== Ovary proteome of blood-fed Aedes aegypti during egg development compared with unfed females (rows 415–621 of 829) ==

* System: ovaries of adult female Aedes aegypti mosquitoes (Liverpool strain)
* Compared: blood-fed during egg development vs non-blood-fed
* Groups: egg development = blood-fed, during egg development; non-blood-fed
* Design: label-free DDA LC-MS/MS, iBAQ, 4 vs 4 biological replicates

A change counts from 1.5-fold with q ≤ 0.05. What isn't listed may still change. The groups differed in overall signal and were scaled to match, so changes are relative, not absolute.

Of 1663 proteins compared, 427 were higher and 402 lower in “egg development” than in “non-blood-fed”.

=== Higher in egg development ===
* XP_001660745.2 (chitinase-like protein Idgf4) [4.1x, 4/4 agree, q=0.002]
* XP_001657613.1 (ubiquitin-fold modifier 1) [4.1x, 4/4 agree, q=0.0005]
* XP_001653151.2 (IST1 homolog isoform X1) [4.1x, 2/2 agree, q=0.04]
* XP_021697656.1 (UDP-N-acetylglucosamine--peptide N-acetylglucosaminyltransferase 110 kDa subunit isoform X2) [4.1x, 3/3 agree, q=0.04]
* XP_021699114.1 (uncharacterized protein LOC5575710 isoform X1) [4x, 3/3 agree, q=0.005]
* XP_001652933.1 (40S ribosomal protein S29) [4x, 4/4 agree, q=0.003]
* XP_001660576.1 (translocon-associated protein subunit beta) [4x, 2/2 agree, q=0.02]
* XP_021709658.1 (pre-mRNA-splicing regulator female-lethal(2)D) [4x, 2/2 agree, q=0.05]
* XP_021695990.1 (RNA polymerase II degradation factor 1 isoform X2) [3.9x, 4/4 agree, q=0.007]
* XP_021707625.1 (ADP-ribosylation factor 1) [3.9x, 4/4 agree, q=0.0003]
* XP_001659750.2 (proteasome activator complex subunit 3) [3.8x, 4/4 agree, q=0.0004]
* XP_021707375.1 (tropomyosin-1, isoforms 9A/A/B isoform X24) [3.8x, 4/4 agree, q=0.0004]
* XP_001652846.1 (60S ribosomal protein L21) [3.8x, 4/4 agree, q=0.001]
* XP_001651005.2 (uncharacterized protein LOC5566608) [3.8x, 4/4 agree, q=0.02]
* XP_021704020.1 (putative E3 ubiquitin-protein ligase UBR7) [3.7x, 4/4 agree, q=0.005]
* XP_021699960.1 (39S ribosomal protein L52, mitochondrial) [3.7x, 3/3 agree, q=0.01]
* XP_001654319.1 (28 kDa heat- and acid-stable phosphoprotein) [3.6x, 4/4 agree, q=6e-05]
* XP_001663319.1 (Na(+)/H(+) exchange regulatory cofactor NHE-RF1) [3.6x, 4/4 agree, q=0.008]
* XP_021701458.1 (selenoprotein H) [3.6x, 4/4 agree, q=0.009]
* XP_011492970.2 (ATP synthase subunit delta, mitochondrial) [3.6x, 4/4 agree, q=0.001]
* XP_021698111.1 (serine protease inhibitor 27A) [3.5x, 2/2 agree, q=0.03]
* XP_001653701.1 (S-phase kinase-associated protein 1) [3.5x, 4/4 agree, q=0.002]
* XP_001652765.1 (myosin-2 essential light chain isoform X2) [3.5x, 4/4 agree, q=0.001]
* XP_001661638.1 (protein MEMO1) [3.5x, 4/4 agree, q=0.009]
* XP_001650445.1 (small ubiquitin-related modifier 3) [3.4x, 4/4 agree, q=0.001]
* XP_021704310.1 (40S ribosomal protein S12) [3.4x, 4/4 agree, q=0.0004]
* XP_021707382.1 (tropomyosin-2 isoform X29) [3.4x, 4/4 agree, q=0.002]
* XP_021694066.1 (uncharacterized protein LOC5576154 isoform X3) [3.4x, 3/3 agree, q=0.01]
* XP_001663929.2 (NADH dehydrogenase [ubiquinone] iron-sulfur protein 4, mitochondrial) [3.4x, 4/4 agree, q=0.0005]
* XP_011493391.1 (translation machinery-associated protein 7 homolog) [3.4x, 4/4 agree, q=0.004]
* XP_021693719.1 (huntingtin-interacting protein K) [3.4x, 4/4 agree, q=0.008]
* XP_021705979.1 (uncharacterized protein LOC5576268) [3.3x, 4/4 agree, q=0.0003]
* XP_001648064.1 (60S ribosomal protein L44) [3.3x, 4/4 agree, q=0.0001]
* XP_001657955.1 (60S ribosomal protein L31) [3.3x, 4/4 agree, q=0.0005]
* XP_001649117.1 (C-Myc-binding protein) [3.3x, 4/4 agree, q=0.002]
* XP_021698815.1 (protein lingerer isoform X11) [3.2x, 4/4 agree, q=0.009]
* XP_021705652.1 (regulator of microtubule dynamics protein 1 isoform X3) [3.2x, 4/4 agree, q=0.0008]
* XP_021713139.1 (CD2-associated protein) [3.2x, 3/3 agree, q=0.05]
* XP_001662410.1 (MICOS complex subunit MIC13 homolog QIL1) [3.2x, 3/3 agree, q=0.02]
* XP_021706608.1 (40S ribosomal protein S19a) [3.1x, 4/4 agree, q=7e-05]
* XP_001651516.2 (mediator of RNA polymerase II transcription subunit 12 isoform X4) [3.1x, 4/4 agree, q=0.04]
* XP_021694139.1 (ankyrin repeat and KH domain-containing protein mask isoform X7) [3.1x, 4/4 agree, q=0.03]
* XP_001657489.1 (mitochondrial import inner membrane translocase subunit Tim8) [3.1x, 4/4 agree, q=0.01]
* XP_021712922.1 (SUMO-conjugating enzyme UBC9-B) [3.1x, 4/4 agree, q=0.02]
* XP_001657692.1 (single-stranded DNA-binding protein, mitochondrial) [3x, 2/2 agree, q=0.01]
* XP_021699023.1 (uncharacterized protein LOC5572108 isoform X3) [3x, 3/3 agree, q=0.05]
* XP_021707889.1 (eukaryotic peptide chain release factor subunit 1) [3x, 4/4 agree, q=0.02]
* XP_001663469.1 (translocon-associated protein subunit delta) [3x, 3/3 agree, q=0.02]
* XP_001652370.2 (transcription elongation factor SPT6 isoform X2) [3x, 3/3 agree, q=0.04]
* XP_001661137.1 (coiled-coil domain-containing protein 58) [3x, 3/3 agree, q=0.04]
* XP_001650246.1 [2.9x, 4/4 agree, q=0.008]
* XP_021709522.1 (protein FAM192A) [2.9x, 4/4 agree, q=0.03]
* XP_021701681.1 (enhancer of mRNA-decapping protein 4 homolog isoform X2) [2.9x, 4/4 agree, q=0.02]
* XP_001657881.1 (10 kDa heat shock protein, mitochondrial) [2.9x, 4/4 agree, q=0.02]
* XP_001653563.1 (cytosolic non-specific dipeptidase) [2.9x, 4/4 agree, q=0.0006]
* XP_001652432.2 (adenosine kinase) [2.9x, 4/4 agree, q=0.03]
* XP_021701778.1 (dnaJ protein homolog 1) [2.9x, 2/2 agree, q=0.05]
* XP_001650394.1 (rutC family protein UK114) [2.9x, 4/4 agree, q=0.005]
* XP_021707405.1 (heterogeneous nuclear ribonucleoprotein L isoform X9) [2.8x, 4/4 agree, q=0.009]
* XP_001662676.2 (putative pterin-4-alpha-carbinolamine dehydratase) [2.8x, 4/4 agree, q=0.0003]
* XP_021696322.1 (60S ribosomal protein L28) [2.8x, 4/4 agree, q=4e-05]
* XP_001662448.1 (uncharacterized protein LOC5576103) [2.7x, 4/4 agree, q=0.02]
* XP_001650135.1 (Golgi phosphoprotein 3 homolog sauron) [2.7x, 2/2 agree, q=0.04]
* XP_001653504.1 (cytochrome c oxidase subunit 6B1 isoform X2) [2.7x, 4/4 agree, q=0.009]
* XP_001654544.1 (histone RNA hairpin-binding protein) [2.7x, 3/3 agree, q=0.01]
* XP_011493351.1 (glutathione S-transferase 1 isoform X3) [2.7x, 4/4 agree, q=0.0005]
* XP_001648452.3 (peroxiredoxin 1) [2.7x, 4/4 agree, q=6e-05]
* XP_001650915.1 (60S ribosomal protein L38) [2.7x, 4/4 agree, q=0.0006]
* XP_001652750.1 (UDP-glucose 4-epimerase) [2.7x, 4/4 agree, q=0.004]
* XP_001651042.1 (RNA-binding protein squid isoform X4) [2.7x, 4/4 agree, q=0.0003]
* XP_001656361.1 (beta-lactamase-like protein 2 homolog) [2.7x, 3/3 agree, q=0.05]
* XP_001651200.1 (THO complex subunit 4-A) [2.6x, 4/4 agree, q=0.0008]
* XP_021705626.1 (60S ribosomal protein L27a) [2.6x, 4/4 agree, q=0.01]
* XP_021707148.1 (SWI/SNF-related matrix-associated actin-dependent regulator of chromatin subfamily B member 1) [2.6x, 2/2 agree, q=0.05]
* XP_021703749.1 (40S ribosomal protein S21-like) [2.5x, 4/4 agree, q=0.002]
* XP_021710303.1 (dihydropyrimidinase isoform X4) [2.5x, 3/3 agree, q=0.02]
* XP_001658304.1 (probable NADH dehydrogenase [ubiquinone] iron-sulfur protein 6, mitochondrial) [2.5x, 4/4 agree, q=0.04]
* XP_001658351.2 (protein FAM136A) [2.5x, 4/4 agree, q=0.03]
* XP_021711736.1 (eukaryotic translation initiation factor 5A) [2.5x, 4/4 agree, q=0.0005]
* XP_001649979.1 (40S ribosomal protein S24) [2.5x, 4/4 agree, q=0.0002]
* XP_001655468.1 (mitochondrial import inner membrane translocase subunit Tim9) [2.5x, 4/4 agree, q=0.003]
* XP_001662723.2 (titin homolog) [2.5x, 4/4 agree, q=0.05]
* XP_001659486.1 (endothelial differentiation-related factor 1 homolog isoform X2) [2.5x, 4/4 agree, q=0.02]
* XP_001660225.2 (apolipoprotein D) [2.5x, 4/4 agree, q=0.02]
* XP_001657084.1 (small glutamine-rich tetratricopeptide repeat-containing protein beta) [2.5x, 4/4 agree, q=0.004]
* XP_001662374.1 (eukaryotic translation initiation factor 3 subunit J) [2.4x, 4/4 agree, q=0.003]
* XP_021709482.1 (60S ribosomal protein L17) [2.4x, 4/4 agree, q=0.0006]
* XP_001652028.1 (ubiquitin-60S ribosomal protein L40) [2.4x, 4/4 agree, q=0.01]
* XP_001654878.1 (thioredoxin-2) [2.4x, 4/4 agree, q=0.009]
* XP_001652964.1 (cytochrome b-c1 complex subunit 7) [2.4x, 4/4 agree, q=0.02]
* XP_001660544.1 (60S ribosomal protein L4) [2.4x, 4/4 agree, q=0.0001]
* XP_021705306.1 (ADP-ribosylation factor 2) [2.4x, 4/4 agree, q=0.01]
* XP_021704013.1 (malate dehydrogenase, cytoplasmic isoform X2) [2.4x, 4/4 agree, q=0.0006]
* XP_001653441.1 (RNA polymerase II transcriptional coactivator) [2.4x, 4/4 agree, q=0.008]
* XP_021701535.1 (transcription factor A, mitochondrial) [2.3x, 4/4 agree, q=0.01]
* XP_001655992.1 (40S ribosomal protein S26) [2.3x, 4/4 agree, q=0.04]
* XP_021695290.1 (vacuolar protein sorting-associated protein 41 homolog) [2.3x, 4/4 agree, q=0.006]
* XP_001658262.2 (uncharacterized protein LOC5568940 isoform X2) [2.3x, 4/4 agree, q=0.0005]
* XP_001655519.1 (acetyl-coenzyme A synthetase) [2.3x, 4/4 agree, q=0.03]
* XP_001657556.2 (lysosomal aspartic protease) [2.3x, 4/4 agree, q=0.007]
* XP_021698114.1 (coatomer subunit epsilon) [2.3x, 4/4 agree, q=0.04]
* XP_011493344.1 (uncharacterized protein LOC23687936) [2.3x, 4/4 agree, q=0.001]
* XP_001659123.1 (myophilin) [2.3x, 4/4 agree, q=0.006]
* XP_001649644.1 (26S proteasome non-ATPase regulatory subunit 14) [2.3x, 4/4 agree, q=0.02]

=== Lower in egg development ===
* XP_001653877.1 (pyridoxal kinase) [4.2x, 2/2 agree, q=0.02]
* XP_001658750.1 (glutathione S-transferase 1) [4.2x, 4/4 agree, q=0.001]
* XP_001655231.2 (DNA damage-binding protein 1) [4.1x, 4/4 agree, q=0.0007]
* XP_021712062.1 (hydroxyacylglutathione hydrolase, mitochondrial isoform X2) [4.1x, 4/4 agree, q=0.004]
* XP_021703839.1 (protein Notchless) [4.1x, 4/4 agree, q=0.004]
* XP_021708160.1 (zinc finger RNA-binding protein isoform X2) [4x, 3/3 agree, q=0.02]
* XP_021693309.1 (NAD(P)H-hydrate epimerase isoform X2) [4x, 4/4 agree, q=0.0006]
* XP_001662429.2 (proteasome-associated protein ECM29 homolog) [4x, 4/4 agree, q=0.001]
* XP_021693969.1 (modifier of mdg4 isoform X7) [4x, 4/4 agree, q=0.02]
* XP_001652189.1 (UPF0489 protein C5orf22 homolog) [4x, 2/2 agree, q=0.009]
* XP_021700574.1 (HEAT repeat-containing protein 3) [4x, 4/4 agree, q=0.005]
* XP_001660613.1 (GPN-loop GTPase 1) [4x, 3/3 agree, q=0.005]
* XP_001657931.2 (phospholipase A-2-activating protein) [4x, 4/4 agree, q=0.008]
* XP_001652945.1 (protein argonaute-3) [4x, 4/4 agree, q=0.0008]
* XP_021706755.1 (ribosomal RNA processing protein 1 homolog isoform X1) [4x, 4/4 agree, q=0.03]
* XP_011493158.1 (hexokinase type 2 isoform X2) [3.9x, 4/4 agree, q=0.006]
* XP_021701382.1 (glyoxylate reductase/hydroxypyruvate reductase isoform X2) [3.9x, 4/4 agree, q=0.0003]
* XP_021706151.1 (bifunctional methylenetetrahydrofolate dehydrogenase/cyclohydrolase, mitochondrial isoform X2) [3.9x, 3/3 agree, q=0.001]
* XP_001648454.11 (1,5-anhydro-D-fructose reductase) [3.9x, 4/4 agree, q=0.008]
* XP_021697593.1 (importin subunit alpha-6) [3.9x, 3/3 agree, q=0.004]
* XP_021704065.1 (AP-2 complex subunit alpha) [3.9x, 4/4 agree, q=0.02]
* XP_001650506.1 (WD repeat-containing protein 61) [3.9x, 4/4 agree, q=0.007]
* XP_021710756.1 (exportin-4) [3.9x, 3/3 agree, q=0.002]
* XP_001658696.2 (ran GTPase-activating protein) [3.9x, 4/4 agree, q=0.0005]
* XP_001648723.1 (eukaryotic initiation factor 4A-III) [3.9x, 2/2 agree, q=0.009]
* XP_001652178.2 (RNA exonuclease 1) [3.9x, 3/3 agree, q=0.003]
* XP_021706623.1 (insulin-like growth factor 2 mRNA-binding protein 1 isoform X4) [3.9x, 4/4 agree, q=0.04]
* XP_001653737.2 (probable aminopeptidase NPEPL1) [3.9x, 4/4 agree, q=0.002]
* XP_021699822.1 (heterogeneous nuclear ribonucleoprotein K isoform X1) [3.9x, 4/4 agree, q=0.002]
* XP_021694111.1 (neurochondrin homolog) [3.8x, 4/4 agree, q=0.01]
* XP_001648460.21 (1,5-anhydro-D-fructose reductase) [3.8x, 3/3 agree, q=0.004]
* XP_021703838.1 (target of rapamycin) [3.8x, 3/3 agree, q=0.005]
* XP_021711481.1 (uncharacterized protein LOC5580264 isoform X2) [3.8x, 2/2 agree, q=0.04]
* XP_001651590.1 (programmed cell death protein 6) [3.8x, 3/3 agree, q=0.001]
* XP_001663409.1 (protein aubergine isoform X2) [3.8x, 4/4 agree, q=0.003]
* XP_021713310.1 (polypyrimidine tract-binding protein 2 isoform X8) [3.8x, 4/4 agree, q=0.009]
* XP_001662462.1 (diphthine methyl ester synthase) [3.7x, 2/2 agree, q=0.004]
* XP_001653428.2 (m7GpppX diphosphatase isoform X2) [3.7x, 4/4 agree, q=0.003]
* XP_021700844.1 (GMP synthase [glutamine-hydrolyzing] isoform X2) [3.7x, 4/4 agree, q=0.0008]
* XP_001654345.1 (four and a half LIM domains protein 2 isoform X2) [3.7x, 4/4 agree, q=0.04]
* XP_021698953.1 (CAD protein) [3.7x, 4/4 agree, q=0.002]
* XP_021710006.1 (synaptic functional regulator FMR1 isoform X6) [3.7x, 4/4 agree, q=0.01]
* XP_001659180.1 (proteasome inhibitor PI31 subunit) [3.7x, 4/4 agree, q=0.0008]
* XP_001652384.1 (serine/threonine-protein phosphatase 4 regulatory subunit 2) [3.7x, 4/4 agree, q=0.01]
* XP_001662978.1 (nudC domain-containing protein 1) [3.6x, 3/3 agree, q=0.01]
* XP_021711510.1 (flap endonuclease 1) [3.6x, 3/3 agree, q=0.02]
* XP_001659937.23-hydroxyacyl-CoAdehydroge (3-hydroxyacyl-CoA dehydrogenase type-2 isoform X2) [3.6x, 3/3 agree, q=0.005]
* XP_021699661.1 (methenyltetrahydrofolate synthase domain-containing protein) [3.6x, 4/4 agree, q=0.0002]
* XP_001652386.1 (probable methylmalonate-semialdehyde dehydrogenase [acylating], mitochondrial) [3.6x, 2/2 agree, q=0.008]
* XP_001660646.2 (kelch domain-containing protein 4) [3.6x, 2/2 agree, q=0.007]
* XP_001660978.1 (trifunctional purine biosynthetic protein adenosine-3) [3.6x, 4/4 agree, q=0.003]
* XP_021706289.1 (host cell factor isoform X2) [3.6x, 4/4 agree, q=0.02]
* XP_001655739.1 (probable citrate synthase 2, mitochondrial) [3.6x, 3/3 agree, q=0.02]
* XP_011493719.1 (catalase isoform X2) [3.6x, 4/4 agree, q=0.003]
* XP_001651557.2 (activator of 90 kDa heat shock protein ATPase homolog 1) [3.6x, 4/4 agree, q=0.01]
* XP_001649762.2 (ATP-dependent (S)-NAD(P)H-hydrate dehydratase) [3.6x, 3/3 agree, q=0.003]
* XP_001654151.1 (eukaryotic translation initiation factor 4E-binding protein 1) [3.6x, 2/2 agree, q=0.005]
* XP_001661171.1 (COP9 signalosome complex subunit 3) [3.5x, 4/4 agree, q=0.002]
* XP_021709976.1 (mitogen-activated protein kinase 14B isoform X1) [3.5x, 4/4 agree, q=0.02]
* XP_001662345.2 (uncharacterized protein LOC5576001) [3.5x, 4/4 agree, q=0.002]
* XP_001648596.1 (ankyrin repeat and MYND domain-containing protein 2) [3.5x, 4/4 agree, q=0.005]
* XP_001655578.1 (myosin regulatory light chain 2) [3.5x, 4/4 agree, q=0.02]
* XP_001647884.1 (SUMO-activating enzyme subunit 1) [3.5x, 4/4 agree, q=0.005]
* XP_001655038.2 (protein Aatf) [3.5x, 4/4 agree, q=0.003]
* XP_021702261.1 (ubiquitin carboxyl-terminal hydrolase 7) [3.5x, 4/4 agree, q=0.03]
* XP_001655159.1 (aspartate aminotransferase, mitochondrial) [3.5x, 3/3 agree, q=0.03]
* XP_001658970.1 (cytosolic Fe-S cluster assembly factor NUBP2 homolog) [3.5x, 4/4 agree, q=0.02]
* XP_001657212.1 (uncharacterized protein LOC5578926) [3.4x, 4/4 agree, q=0.02]
* XP_001648564.1 (CDGSH iron-sulfur domain-containing protein 3, mitochondrial) [3.4x, 2/2 agree, q=0.03]
* XP_021709300.1 (ubiquitin-conjugating enzyme E2 G1 isoform X2) [3.4x, 4/4 agree, q=0.005]
* XP_021701979.1 (glutathione S-transferase 1-like) [3.4x, 4/4 agree, q=0.008]
* XP_001649896.2 (NADH dehydrogenase [ubiquinone] 1 alpha subcomplex subunit 5) [3.4x, 3/3 agree, q=0.02]
* XP_001651793.1 (nuclear RNA export factor 2) [3.4x, 4/4 agree, q=0.004]
* XP_001662412.1 (nedd8-activating enzyme E1 catalytic subunit) [3.4x, 3/3 agree, q=0.006]
* XP_021707504.1 (pyruvate carboxylase, mitochondrial isoform X1) [3.4x, 2/2 agree, q=0.04]
* XP_001655800.2 (fumarylacetoacetase) [3.4x, 4/4 agree, q=0.002]
* XP_011493522.1 (nucleolar protein 56) [3.4x, 4/4 agree, q=0.0009]
* XP_001662205.1 (pyridoxine-5-phosphate oxidase) [3.3x, 3/3 agree, q=0.01]
* XP_001660021.2 (nucleoporin Nup37) [3.3x, 3/3 agree, q=0.02]
* XP_001658325.1 (UPF0160 protein) [3.3x, 4/4 agree, q=0.008]
* XP_001655156.1 (small nuclear ribonucleoprotein-associated protein B) [3.3x, 4/4 agree, q=0.001]
* XP_011493503.2 (H/ACA ribonucleoprotein complex subunit 1) [3.3x, 4/4 agree, q=0.007]
* XP_001650660.1 (troponin C) [3.3x, 3/3 agree, q=0.002]
* XP_001657314.2 (uncharacterized protein LOC5579115) [3.3x, 4/4 agree, q=0.02]
* XP_021702288.1 (zinc-type alcohol dehydrogenase-like protein C1773.06c isoform X1) [3.3x, 4/4 agree, q=0.003]
* XP_001648458.1 (aldose reductase) [3.3x, 4/4 agree, q=0.002]
* XP_021709456.1 (heat shock 70 kDa protein cognate 5) [3.2x, 4/4 agree, q=0.05]
* XP_001650875.1 (delta-1-pyrroline-5-carboxylate dehydrogenase, mitochondrial) [3.2x, 3/3 agree, q=0.004]
* XP_021703326.1 (glucosamine-6-phosphate isomerase) [3.2x, 2/2 agree, q=0.03]
* XP_021710553.1 (N-alpha-acetyltransferase 15, NatA auxiliary subunit) [3.2x, 4/4 agree, q=0.001]
* XP_001662575.2 (TIP41-like protein) [3.2x, 2/2 agree, q=0.02]
* XP_001648857.2 (translin) [3.2x, 4/4 agree, q=9e-05]
* XP_021699235.1 (uncharacterized protein LOC5577147 isoform X3) [3.2x, 4/4 agree, q=0.001]
* XP_001663011.1 (upstream activation factor subunit spp27) [3.1x, 4/4 agree, q=0.0008]
* XP_021694181.1 (adenylosuccinate lyase) [3.1x, 4/4 agree, q=0.04]
* XP_001662466.1 (DNA replication licensing factor Mcm5) [3.1x, 3/3 agree, q=0.02]
* XP_001655339.1 (FACT complex subunit Ssrp1) [3.1x, 4/4 agree, q=0.01]
* XP_021705515.1 (protein RCC2 homolog) [3x, 3/3 agree, q=0.006]
* XP_001652167.1 (RNA-binding protein 8A) [3x, 3/3 agree, q=0.001]
* XP_001658431.1 (short/branched chain specific acyl-CoA dehydrogenase, mitochondrial) [3x, 3/3 agree, q=0.01]
* XP_001661504.1 (probable small nuclear ribonucleoprotein E) [3x, 4/4 agree, q=0.005]
* XP_021711350.1 (glutathione S-transferase isoform X3) [3x, 2/2 agree, q=0.008]
* XP_021708280.1 (ras-like protein 3) [3x, 3/3 agree, q=0.007]